MCL1 (Induced myeloid leukemia cell differentiation protein Mcl-1) in Homo sapiens [Q07820]

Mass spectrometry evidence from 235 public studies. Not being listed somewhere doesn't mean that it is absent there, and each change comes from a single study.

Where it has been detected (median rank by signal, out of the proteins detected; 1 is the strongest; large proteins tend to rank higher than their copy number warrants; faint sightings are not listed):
* MD55A3 cells — no. 2100 of 7700 (1 study)
* trophectoderm-like cells — no. 2600 of 8600 (1 study)
* MM.1S cells — no. 2500 of 6900 (2 studies)
* NT2-D1 cells — no. 2300 of 4800 (1 study)
* MNT-1 cells — no. 2500 of 5800 (2 studies, 2000 to 3100)
* mesenchymal stem cells — no. 2700 of 6300 (1 study)
* prostate cancer cells — no. 2700 of 5800 (2 studies, 800 to 4600)
* HFFF-TERT fibroblasts (Homo sapiens with human cytomegalovirus) — no. 3100 of 7300 (1 study)
* lung tumor — no. 3000 of 6800 (2 studies, 1500 to 4500)
* naive pluripotent stem cells — no. 2400 of 4300 (1 study)
* monocyte-derived macrophages — no. 3000 of 6300 (2 studies, 2600 to 3400)
* AMO-1 cells — no. 2700 of 5300 (1 study)
* pancreatic islets — no. 2600 of 4700 (1 study)
* induced pluripotent stem cells — no. 3400 of 7800 (12 studies, middle half 3100 to 3900)
* jejunal enterocytes — no. 3100 of 6200 (1 study)
* jejunal enteroids — no. 3300 of 6700 (1 study)
* aortic smooth muscle cells — no. 2900 of 5300 (1 study)
* myotubes — no. 2800 of 4800 (1 study)
* KYSE-270 cells — no. 3700 of 8300 (1 study)
* primary hepatocytes — no. 3000 of 5400 (2 studies, 2800 to 3200)
* HT-1080 cells — no. 3700 of 8200 (3 studies, 2700 to 4500)
* pancreatic cancer cells — no. 3300 of 6300 (1 study)
* DU145 cells — no. 3300 of 6200 (2 studies, 2600 to 3900)
* iPSC-derived cardiomyocytes — no. 3900 of 8800 (2 studies, 3600 to 4300)
* K562 cells — no. 3600 of 7400 (4 studies, 2700 to 5200)
* blastocyst — no. 3200 of 5800 (1 study)
* A375 cells — no. 3800 of 8000 (3 studies, 3700 to 5500)
* MCF-7 cells — no. 3700 of 7400 (7 studies, 2300 to 5500)
* jejunal mucosa — no. 3400 of 6400 (1 study)
* U2OS cells — no. 4000 of 8700 (3 studies, 2000 to 6200)
* Burkitt lymphoma tumor — no. 3000 of 4900 (1 study)
* HAP1 cells — no. 4100 of 8600 (3 studies, 3500 to 4200)
* cervical squamous cell carcinoma cells — no. 3500 of 6300 (1 study)
* SUM159PT cells — no. 3800 of 7200 (1 study)
* AGS cells — no. 3700 of 6500 (2 studies, 3600 to 3800)
* pluripotent stem cells — no. 3500 of 5600 (1 study)
* H1299 cells — no. 4000 of 7500 (2 studies, 3300 to 4700)
* cholangiocytes — no. 4000 of 7500 (1 study)
* HEK293T cells — no. 3900 of 7100 (11 studies, middle half 3500 to 4700)
* CD4+ T cells — no. 4200 of 7700 (2 studies, 3000 to 5400)
* THP-1 macrophages — no. 3500 of 5500 (3 studies, 3300 to 4600)
* MCF10A cells — no. 4100 of 7300 (4 studies, 3200 to 4900)
* Ishikawa cells — no. 3900 of 6800 (1 study)
* organotypic epidermis — no. 3900 of 6700 (1 study)
* LNCaP cells — no. 4600 of 8800 (1 study)
* fibroblasts (Homo sapiens with Human betaherpesvirus 5) — no. 4000 of 6900 (1 study)
* HCT116 cells — no. 4800 of 9600 (2 studies, 2800 to 6800)
* breast tumor — no. 3700 of 5700 (2 studies, 2900 to 4500)
* skin organoid epidermis — no. 4100 of 7100 (1 study)
* HEK293 cells — no. 4300 of 7500 (13 studies, middle half 3200 to 4700)
* iPSC-derived macrophages — no. 4700 of 9100 (1 study)
* colorectal adenoma — no. 3900 of 6300 (2 studies, 3500 to 4300)
* MIA PaCa-2 cells — no. 4100 of 6800 (3 studies, 3500 to 4700)
* PC-3 cells — no. 4400 of 7600 (3 studies, 4000 to 5500)
* embryonic stem cells — no. 4300 of 7200 (5 studies, 1800 to 5500)
* bone marrow mesenchymal stem cells — no. 4300 of 7100 (1 study)
* endothelial colony forming cells — no. 4700 of 8300 (1 study)
* LPS141 cells — no. 4600 of 8200 (1 study)
* cardiac endothelial cells — no. 4700 of 8400 (1 study)
* aortic endothelial cells — no. 4800 of 8600 (1 study)
* HT-29 cells — no. 5100 of 9400 (2 studies, 4800 to 5300)
* Ramos cells — no. 4300 of 6800 (1 study)
* RKO cells — no. 4400 of 7100 (4 studies, 3500 to 4600)
* DLD-1 cells — no. 4700 of 8100 (2 studies, 3200 to 6300)
* liver endothelial cells — no. 4800 of 8400 (1 study)
* VL-17A cells — no. 4100 of 6100 (1 study)
* T-REx-293 cells — no. 4500 of 7100 (2 studies, 3400 to 5600)
* VCaP cells — no. 4500 of 7100 (1 study)
* GP2d cells — no. 4200 of 6200 (1 study)
* 293T cells (Homo sapiens with Severe acute respiratory syndrome coronavirus 2) — no. 4600 of 7600 (1 study)
* blood outgrowth endothelial cells — no. 4900 of 8300 (1 study)
* fibroblasts — no. 4700 of 7600 (1 study)
* cultured breast cell line — no. 4500 of 6900 (1 study)
* embryoid bodies — no. 5200 of 9500 (1 study)
* SU.86.86 cells — no. 4800 of 7900 (1 study)
* 293T cells — no. 4700 of 7600 (1 study)
* 22Rv1 cells — no. 4500 of 7000 (2 studies, 4100 to 5000)
* IMR-90 cells — no. 4700 of 7500 (1 study)
* A2780 cells — no. 4800 of 7600 (2 studies, 4300 to 5200)
* kidney endothelial cells — no. 5100 of 8500 (1 study)
* 1321N1 cells — no. 5800 of 11000 (1 study)
* HaCaT cells — no. 5300 of 9000 (2 studies, 5200 to 5400)
* THP-1 cells — no. 4600 of 6700 (2 studies, 4400 to 4800)
* NCI-H929 cells — no. 5200 of 8500 (1 study)
* OV81.2 cells — no. 4800 of 7200 (1 study)
* NCI-H1568 cells — no. 4800 of 7200 (1 study)
* HepG2 cells — no. 5200 of 8400 (4 studies, 4400 to 5900)
* osteosarcoma cells — no. 4800 of 7100 (1 study)
* colon organoids — no. 4700 of 6800 (1 study)
* Huh7 cells (Homo sapiens with Severe acute respiratory syndrome coronavirus 2) — no. 5100 of 7600 (1 study)
* OV231 cells — no. 4900 of 7200 (1 study)
* Huh7 cells — no. 5300 of 8200 (3 studies, 5100 to 6200)
* HUVEC — no. 5600 of 8900 (2 studies, 5300 to 5800)
* brain endothelial cells — no. 5400 of 8500 (1 study)
* lung endothelial cells — no. 5500 of 8500 (1 study)
* PSN1 cells — no. 5600 of 8900 (1 study)
* MDA-MB-231 cells — no. 5800 of 9300 (4 studies, 2800 to 6600)
* lung — no. 5900 of 9800 (2 studies, 5100 to 6800)
* OPM-2 cells — no. 5400 of 8100 (1 study)
* urothelial cells (Homo sapiens with BK polyomavirus) — no. 5200 of 7500 (1 study)
* MDA-MB-468 cells — no. 5700 of 8800 (2 studies, 4600 to 6700)
* BT-20 cells — no. 5500 of 8100 (1 study)
* BLM cells — no. 5400 of 7700 (1 study)
* glioblastoma — no. 5700 of 8300 (2 studies, 4300 to 7100)
* D283 Med cells — no. 6100 of 9600 (1 study)
* head and neck squamous cell carcinoma tumor — no. 6000 of 9200 (1 study)
* cultured cancer cells — no. 5800 of 8300 (1 study)
* SK-MEL-28 cells — no. 6600 of 11000 (1 study)
* lymphoma cell lines — no. 6100 of 9100 (1 study)
* colorectal tumor — no. 6400 of 10000 (1 study)
* LS180 cells — no. 7100 of 11000 (1 study)

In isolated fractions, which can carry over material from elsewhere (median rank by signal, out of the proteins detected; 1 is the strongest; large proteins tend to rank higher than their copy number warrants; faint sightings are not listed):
* P493-6 cells, membranes — no. 700 of 2700 (1 study)

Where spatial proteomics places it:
* mitochondrial membrane — HCC827 cells, MCF7 cells, NCI-H322 cells
* mitochondrion — HEK293 cells

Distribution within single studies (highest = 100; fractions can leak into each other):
* HCC1599 cells 100, HCC2157 cells 53, SUM185PE cells 48, MDA-MB-468 cells 43, down to HCC1937 cells 36
* MN-60 cells 100, TANOUE cells 97, TALL-104 cells 43, COG-LL-402h cells 41, down to NALL-1 cells 20
* KYSE-270 cells 100, SU.86.86 cells 47, TT cells 23, COR-L24 cells 7
* induced pluripotent stem cells 100, iPSC-derived endothelial cells 39, HUVEC 28
* PH5CM-LTb1 cells 100, SNU-387 cells 94, Hep3B cells 85, Huh-6 cells 81, down to PLC/PRF/5 cells 16
* K562 cells 100, MOLM-16 cells 52, NOMO-1 cells 40

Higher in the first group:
* human A375 melanoma cells; CR-1-31-B (10 nM, 36 h) vs DMSO: 3.9-fold (n=4)
* BRAF-inhibitor-resistant human A375R melanoma cells selected with PLX4032 vs human A375 melanoma cells; BRAF-inhibitor-resistant A375R vs parental A375, both DMSO-treated: 2.2-fold (n=4)
* human A549 cells; NS1 G184R vs NS1 G184 virus (dsRNA-binding mutant, F103/M106 background): quantified only in dsRBD mutant FM G184R (n=6)
* human stem cell-derived lung alveolar type II epithelial cells; nsp15 H235A EndoU mutant vs wild-type SARS-CoV-2 (72 h): quantified only in H235A 72h (n=3)
* human stem cell-derived lung alveolar type II epithelial cells; nsp15 K290A EndoU mutant vs wild-type SARS-CoV-2 (72 h): quantified only in K290A 72h (n=3)
* primary B cells isolated from human peripheral blood and cultured; EBV infection (2 days) vs uninfected: 1.7-fold (n=3)
* surgically resected breast tissue from patients with triple-negative breast cancer; triple-negative breast tumor vs matched adjacent non-tumor tissue: 4.1-fold (n=9)
* human BT474 breast cancer cells; 20 µM E2 vs untreated: 1.5-fold (n=4)
* human BxPC-3 pancreatic ductal adenocarcinoma cells; RS-35d (20 µM, 24 h) vs DMSO vehicle: quantified only in RS-35d (n=3)
* human Calu-3 lung adenocarcinoma cells; ancestral SARS-CoV-2 (7 days) vs not infected: 1.5-fold (n=3)
* human EGI-1 extrahepatic cholangiocarcinoma cells; Aurkine 18 (3 h) vs DMF vehicle: 2.3-fold (n=6)
* subcellular fractions of human fibroblast cells; Sendai virus infection vs uninfected: 1.6-fold (n=3)
* human fibroblast cells; Sendai virus (4 h) vs uninfected: 1.7-fold (n=2)
* human fibroblast cells; Sendai virus (6 h) vs uninfected: 2-fold (n=2)
* human fibroblast cells; Sendai virus (8 h) vs uninfected: 2.2-fold (n=2)
* human HCT116 cells with auxin-inducible degron-tagged UPF1; auxin-induced UPF1 depletion (12 h) vs DMSO: 1.7-fold (n=3)
* human HCT116 cells with auxin-inducible degron-tagged UPF1; auxin-induced UPF1 depletion (15 h) vs DMSO: 1.5-fold (n=5)
* human HCT116 cells with auxin-inducible degron-tagged UPF1; auxin-induced UPF1 depletion (18 h) vs DMSO: 1.6-fold (n=5)
* human HCT116 cells with auxin-inducible degron-tagged UPF1; auxin-induced UPF1 depletion (24 h) vs DMSO: 2.2-fold (n=4)
* human HEK293 Flp-In T-REx cells with tetracycline-induced KRAS-APEX2 fusion; KRAS G12D vs wild-type KRAS expression: 1.7-fold (n=3)
* human HEK293 Flp-In T-REx cells with tetracycline-induced KRAS-APEX2 fusion; KRAS G13D vs wild-type KRAS expression: 2.5-fold (n=3)
* mitochondria isolated from human HEK293 cells; MG132 vs untreated, in wild type: 2.9-fold (n=3)
* human HEK293T cells; chronic heat stress 39 °C for 1 day vs 37 °C, wild type: 4.5-fold (n=3)
* human HEK293T cells; chronic heat stress 39 °C for 4 days vs 37 °C, wild type: 2.2-fold (n=3)
* human HEK293T cells; chronic heat stress 39 °C for 1 day vs 37 °C, Hsp90α knockout: 1.7-fold (n=3)
* human HEK293T cells; chronic heat stress 39 °C for 4 days vs 37 °C, Hsp90α knockout: 1.8-fold (n=3)
* human HEK293T cells; MG132 vs DMSO in complete medium: 13-fold (n=4)
* human HEK293T cells; MG132 vs DMSO in cysteine-free medium: 7-fold (n=4)
* human HepG2 hepatoma cells; acetaminophen plus interleukin-6 vs interleukin-6 alone: 2.5-fold (n=3)
* human HepG2 hepatoma cells; diclofenac plus interleukin-6 vs interleukin-6 alone: 1.8-fold (n=3)
* human HepG2 hepatoma cells; acetaminophen vs DMSO vehicle: 2.6-fold (n=3)
* human HFFF-TERT fibroblasts; MG132 (from 2 h after infection) vs no MG132, in vaccinia virus infection at 12 h: 4.8-fold (n=3)
* human HL-60 acute myeloid leukemia cells; venetoclax-azacitidine resistant subline vs parental: 5.6-fold (n=4)
* human HMC3 microglia cells; PLD3 knockout vs wild type: 1.7-fold (n=3)
* human HT-1080 fibrosarcoma cells; elesclomol with CuCl2 vs vehicle (DMSO): 2.1-fold (n=3)
* human HT-1080 cells; NCGC-6782 (1 µM, 24 h) vs DMSO: 1.5-fold (n=4)
* proliferative early-passage human IMR90 lung fibroblasts; hydrogen peroxide (2 h, lysed 24 h later) vs untreated: 1.6-fold (n=3)
* human IMR90 lung fibroblasts; 8 uM Bortezomib (4 h) vs untreated, proliferative cells: 3.7-fold (n=4)
* human IMR90 lung fibroblasts; 8 uM Bortezomib (4 h) vs untreated, senescent cells: 4.3-fold (n=4)
* human induced pluripotent stem cells 201B7 vs human dermal fibroblasts HDF1388 in culture; iPSC 201B7 vs parental dermal fibroblasts: 2-fold (n=3)
* human iPSC-derived macrophages (KOLF2 line) differentiated in culture; LPS (24 h) vs unstimulated: 1.9-fold (n=3)
* human JMSU1 bladder cancer cells; erdafitinib-resistant vs parental: 1.6-fold (n=3)
* human Jurkat T cells; activation for 6 h vs unstimulated: 1.8-fold (n=3)
* human Jurkat T cells; activation for 18 h vs unstimulated: 1.6-fold (n=3)
* human K029A melanoma cells; chronic BRAF-inhibitor resistant vs parental, both DMSO-treated: 2.2-fold (n=3)
* human K562 leukemia cells; CDS2 knockout vs control sgRNA: 4-fold (n=4)
* immortalized human KM155C25 skeletal muscle satellite cells; differentiation day 2 (48 h) vs proliferating myoblasts (day -1): 1.4-fold (n=3)
* immortalized human KM155C25 skeletal muscle satellite cells; differentiation day 3 (72 h) vs proliferating myoblasts (day -1): 1.5-fold (n=3)
* immortalized human KM155C25 skeletal muscle satellite cells; differentiation day 4 (96 h) vs proliferating myoblasts (day -1): 1.5-fold (n=3)
* human LX-2 hepatic stellate cell line lysates; TGF-β1 vs untreated: 1.8-fold (n=6)
* human MCF7 breast cancer cells; tamoxifen-resistant (TAMR) vs parental, both serum-starved and unstimulated: 1.9-fold (n=3)
* human MD55A3 melanoma cells; IFNγ (250 U/ml, 48 h) vs untreated: 3.5-fold (n=2)
* human MOLM-14 acute myeloid leukemia cells; 100 nM crenolanib vs DMSO control: 1.5-fold (n=3)
* human MOLM-14 acute myeloid leukemia cells; crenolanib plus HPI-1 combination vs DMSO control: 1.4-fold (n=3)
* human OCI-Ly18 diffuse large B cell lymphoma cells; EZH2 inhibitor vs DMSO: 1.8-fold (n=4)
* human OCI-Ly18 diffuse large B cell lymphoma cells; DOT1L inhibitor plus EZH2 inhibitor vs DMSO: 1.8-fold (n=4)
* human pancreatic ductal adenocarcinoma cells; sotorasib (3 days) vs DMSO: 1.5-fold (n=3)
* human pancreatic ductal adenocarcinoma cells; sotorasib (5 days) vs DMSO: 1.7-fold (n=3)
* human SH-SY5Y neuroblastoma cells; differentiated vs undifferentiated, wild type: 2.5-fold (n=3)
* human SH-SY5Y neuroblastoma cells; differentiation for 10 days vs undifferentiated, wild type: 2-fold (n=3)
* PMA-differentiated human THP-1 macrophages vs human THP-1 cells; PMA-differentiated M0 macrophages vs undifferentiated THP-1 monocytes: 2.2-fold (n=3)
* human TOV-112D ovarian cancer cells treated with transfection reagent; tRNALeu(TAA) transfection vs no tRNA, both with 100 nM camptothecin: 1.8-fold (n=3)
* human UM-Chor1 chordoma cells expressing Cas9; TBXT-inhibiting DARPin D4 vs control DARPin E3_5, both with non-targeting sgRNA: 1.8-fold (n=3)
* human VL-17A cells (HepG2 derivative overexpressing alcohol dehydrogenase and CYP2E1); 100 mM ethanol for 48 h vs untreated: 1.6-fold (n=5)

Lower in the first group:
* human A549 cells; PR8 wild-type influenza A virus infection vs mock: quantified only in mock (n=6)
* human A549 lung epithelial cells; A. baumannii outer membrane vesicles (100 μg/ml, 3 h) vs PBS: 2.9-fold (n=5)
* human clear cell renal cell carcinoma (ccRCC) cell line cells; STBD1 siRNA knockdown vs control siRNA: 1.9-fold (n=3)
* 10-week cortical organoids differentiated from human induced pluripotent stem cells vs human induced pluripotent stem cells (UCLiOO017-A-1 line); cortical organoids (IDMA medium) vs undifferentiated iPSCs: quantified only in iPSC (n=3)
* cultured human cells (FamC set); Torin vs DMSO: 1.7-fold (n=4)
* human neural stem cells differentiated in culture for 14 days vs human neural stem cells in culture; 14 days of differentiation (PBS) vs undifferentiated: 2.4-fold (n=3)
* embryoid bodies differentiated from human hi12 iPSCs vs human hi12 induced pluripotent stem cells; embryoid bodies vs iPSCs: 1.7-fold (n=3)
* embryoid bodies differentiated from human H9 embryonic stem cells vs human H9 embryonic stem cells; embryoid body differentiation vs undifferentiated stem cells: 1.6-fold (n=3)
* human HCT-116 colon cancer cells; CB039 (24 h) vs DMSO: 2.1-fold (n=4)
* human HCT-116 colon cancer cells; CB093 (24 h) vs DMSO: 2-fold (n=4)
* human HEK293 cells; BI03058451 (1 µM, 24 h) vs DMSO: 1.7-fold (n=3)
* human HEK293 cells; cycloheximide (100 µg/ml, 24 h) vs DMSO: 1.9-fold (n=3)
* human HEK293 cells; CC-885 (1 µM, 24 h) vs DMSO: 1.6-fold (n=3)
* human HEK293T cells; cysteine-free medium vs complete medium (24 h): 1.6-fold (n=4)
* CD34-positive hematopoietic stem cells from mobilized peripheral blood of healthy donors, expanded in vitro; 14 days on 2D polystyrene vs day 0: 2.1-fold (n=4)
* CD34-positive hematopoietic stem cells from mobilized peripheral blood of healthy donors, expanded in vitro; 14 days on 3D PDMS scaffolds vs day 0: 1.7-fold (n=4)
* human HFFF-TERT fibroblasts; vaccinia virus 8 h vs 18 h mock: 1.4-fold (n=3)
* human HFFF-TERT fibroblasts; vaccinia virus 18 h vs 18 h mock: 1.5-fold (n=3)
* proliferative early-passage human IMR90 lung fibroblasts; Inflachromene (5 days) vs untreated: 3.4-fold (n=3)
* induced hepatocytes differentiated from human iPSCs in culture vs human induced pluripotent stem cells; induced hepatocytes vs iPSCs, both control: 3.3-fold (n=5)
* human hiPSC-derived Ngn2-induced neurons vs human hiPSCs; Ngn2-induced neurons (18 days) vs hiPSCs: 14-fold (n=2)
* H9 human embryonic stem cells differentiating into induced neurons by NGN2 induction; day 1 vs day 0 of neuronal differentiation: 1.7-fold (n=2)
* H9 human embryonic stem cells differentiating into induced neurons by NGN2 induction; day 2 vs day 0 of neuronal differentiation: 2.5-fold (n=2)
* H9 human embryonic stem cells differentiating into induced neurons by NGN2 induction; day 4 vs day 0 of neuronal differentiation: 2.4-fold (n=2)
* H9 human embryonic stem cells differentiating into induced neurons by NGN2 induction; day 6 vs day 0 of neuronal differentiation: 3.4-fold (n=2); this study has 3 more such comparisons
* human iPSC-derived cells carrying doxycycline-inducible NGN2, cultured feeder-free; day 7 of neuronal induction vs undifferentiated iPSCs: 3.1-fold (n=3)
* human iPSC-derived cells carrying doxycycline-inducible NGN2, cultured feeder-free; day 14 of neuronal induction vs undifferentiated iPSCs: 4.1-fold (n=3)
* human iPSC-derived endothelial cells vs human induced pluripotent stem cells; iPSC-derived endothelial cells (day 21) vs undifferentiated iPSCs: 2.4-fold (n=3)
* human induced pluripotent stem cells differentiated into keratinocytes in culture; day 17 of differentiation vs day 0: 2.3-fold (n=5)
* human KOLF2.1J iPSCs differentiated into neurons in culture; day 3 of neuronal differentiation vs undifferentiated iPSCs: 12-fold (n=5)
* human NGN3-inducible iPSC-derived neurons (NGN3m line) differentiated in culture; day 1 vs day 0 of doxycycline-induced NGN3 differentiation: quantified only in Day 0 (n=3)
* human NGN3-inducible iPSC-derived neurons (NGN3m line) differentiated in culture; day 3 vs day 0 of doxycycline-induced NGN3 differentiation: quantified only in Day 0 (n=3)
* human NGN3-inducible iPSC-derived neurons (NGN3m line) differentiated in culture; day 5 vs day 0 of doxycycline-induced NGN3 differentiation: quantified only in Day 0 (n=3)
* human K029A melanoma cells; pitavastatin (24 h) vs DMSO, in BRAF-inhibitor resistant cells: 1.5-fold (n=3)
* human KM-12 colorectal cancer cells; 100 nM CG-428 (2 h) vs DMSO: 1.5-fold (n=3)
* human LNCaP prostate cancer cells vs human RWPE-1 benign prostate epithelial cells; LNCaP prostate cancer cells vs benign RWPE-1 cells, both in MEM: 2.8-fold (n=3)
* human LNCaP cells; compound T (48 h) vs DMSO: 5.3-fold (n=3)
* human LUHMES cells differentiated towards neurons in culture; day 15 of differentiation vs day 0, wild type: 4-fold (n=3)
* IL-2 expanded human MAIT cells isolated from blood and cultured; stimulation (anti-CD3/CD28, IL-12, IL-18, 18 h) vs IL-2 only: 1.5-fold (n=4)
* human MDA-MB-231 triple-negative breast cancer cells; TR-57 (150 nM, 48 h) vs DMSO vehicle: 1.6-fold (n=11)
* human MDA-MB-231 triple-negative breast cancer cells; radioresistant vs parental (radiosensitive): 4.1-fold (n=3)
* human MM.1S multiple myeloma cells; E14 (1 µM, 18 h) vs DMSO: 3.5-fold (n=4)
* human monocyte-derived M1 macrophages (M-CSF differentiated, then LPS and IFN-γ for 2 days); extracellular ORF8 (48 h) vs mock: 1.9-fold (n=3)
* human NCI-H660 cells; compound T (48 h) vs DMSO: 1.9-fold (n=3)
* human PANC-1 pancreatic carcinoma cells; vvDD-IL15 vaccinia virus infection vs mock: 1.5-fold (n=4)
* human PANC-1 pancreatic cancer cells; PRLX-93936 (500 nM, 6 h) vs DMSO: 3.1-fold (n=2)
* human PANC-1 pancreatic cancer cells; PRLX-93936 (500 nM, 10 h) vs DMSO: 4.1-fold (n=3)
* human pancreatic ductal adenocarcinoma cells; sotorasib plus JWJ-01-306 vs sotorasib alone (5 days): 1.6-fold (n=3)
* human PaTu-8902 pancreatic cancer cells; 500 nM brequinar (24 h) vs DMSO: 1.3-fold (n=3)
* human PaTu-8902 pancreatic cancer cells; 5 uM brequinar (24 h) vs DMSO: 1.6-fold (n=3)
* human PaTu-8988T pancreatic cancer cells; 500 nM brequinar (24 h) vs DMSO: 1.5-fold (n=3)
* human PaTu-8988T pancreatic cancer cells; 5 uM brequinar (24 h) vs DMSO: 2.9-fold (n=3)
* human PC-3 prostate cancer cells; β-boswellic acid (50 µM, 48 h) vs untreated: 1.5-fold (n=3)
* human POE Ewing sarcoma cells with doxycycline-inducible EWSR1-FLI1 shRNA; doxycycline-induced EWSR1-FLI1 knockdown vs untreated: 2-fold (n=3)
* human induced pluripotent stem cell-derived retinal pigment epithelium monolayers; 48 h after enzymatic dissociation vs undissociated monolayer: 2-fold (n=3)
* human SU-DHL-6 diffuse large B cell lymphoma cells; DOT1L inhibitor plus EZH2 inhibitor vs DMSO: 1.5-fold (n=4)
* human SW620 colorectal adenocarcinoma cells vs human SW480 colorectal adenocarcinoma cells; SW620 vs SW480 cells: 1.3-fold (n=3)
* PMA-differentiated human THP-1 macrophages; MVA infection (4 h) vs mock-infected (4 h): 5.8-fold (n=2)
* PMA-differentiated human THP-1 macrophages; MVA infection (12 h) vs mock-infected (12 h): 3.2-fold (n=2)
* PMA-differentiated human THP-1 macrophages; MVA infection with cytosine arabinoside (12 h) vs mock-infected (12 h): 2.8-fold (n=2)
* PMA-differentiated human THP-1 macrophages; heat-inactivated MVA (12 h) vs mock-infected (12 h): 1.3-fold (n=2)
* human naive pluripotent stem cells differentiated in 2D culture toward trophectoderm; 2% DMSO vs N2B27 medium without DMSO: 1.8-fold
* chromatin fraction of human U2OS cells; H2O2 (60 min) vs untreated: 1.5-fold (n=4)

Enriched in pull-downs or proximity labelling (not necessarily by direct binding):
* streptavidin pull-downs from human HCT116 cells expressing TurboID-MCL1 vs streptavidin pull-downs from human HCT116 cells expressing TurboID-GFP; TurboID-MCL1 pull-down vs TurboID-GFP alone: quantified only in MCL1 bait (n=3)
* anti-Strep pull-downs from human HEK293 Flp-In T-REx cells inducibly expressing SH-tagged bait; SH-SZT2 pull-down (starved) vs SH-GFP pull-down: quantified only in SZT2 starved (n=6)
* APEX2 proximity-labelling streptavidin pull-downs from human HEK293 Flp-In T-REx cells; APEX2-ULK1 vs APEX2 alone, both with non-targeting siRNA: 4.3-fold (n=3)
* APEX2 proximity-labelling streptavidin pull-downs from human HEK293 Flp-In T-REx cells; APEX2-ULK1 vs APEX2 alone, both with FIP200 siRNA: 2.3-fold (n=3)
* anti-FLAG pull-downs of mitochondria from human HEK293 Flp-In T-REx cells; FLAG-TOM20 pull-down vs control pull-down: 6.7-fold (n=4)
* immunoprecipitates from human U2OS cells; MCL1 pull-down vs control IgG, in control siRNA cells: quantified only in MCL1 IP, control siRNA (n=3)
* immunoprecipitates from human U2OS cells; MCL1 pull-down vs control IgG, in HUWE1 siRNA cells: quantified only in MCL1 IP, HUWE1 knockdown (n=3)

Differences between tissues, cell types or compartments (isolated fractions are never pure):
* Homo sapiens; HLE cells vs PH5CH hepatocytes: 2-fold lower (n=3)
* Homo sapiens; HUVECs vs iPSCs: 3.6-fold lower (n=3)
* human neural stem cells; nucleus vs whole cell input: 1.7-fold lower (n=4)

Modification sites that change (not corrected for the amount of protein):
* K40 ubiquitylation (GlyGly on lysine) (Q07820): left atrial appendage tissue of patients undergoing cardiac valve surgery; atrial fibrillation vs sinus rhythm: 2.4-fold lower (n=3)
* T163 phosphorylation (Q07820): human retinal pigment epithelial cells; USP7 inhibitor (2 h) vs untreated: 1.5-fold higher (n=3)
* T163 phosphorylation (Q07820): human retinal pigment epithelial cells; USP7 inhibitor (4 h) vs untreated: 1.5-fold higher (n=2)
* T163 phosphorylation (Q07820): human retinal pigment epithelial cells; okadaic acid vs untreated: 1.5-fold higher (n=3)
* T163 phosphorylation (Q07820): differentiated human SGBS adipocytes at day 12 vs human SGBS preadipocytes; differentiated adipocytes (solvent) vs preadipocytes: 3.2-fold higher (n=4)
* T163 phosphorylation (Q07820): human WM239a melanoma cells stably expressing BRAF V600E; trametinib (1 µM, 2 h) vs DMSO: 3.6-fold lower (n=4)
* T92 phosphorylation (Q07820): human MIA PaCa-2 cells; 10% serum (10 min) vs untreated: 16-fold lower (n=4)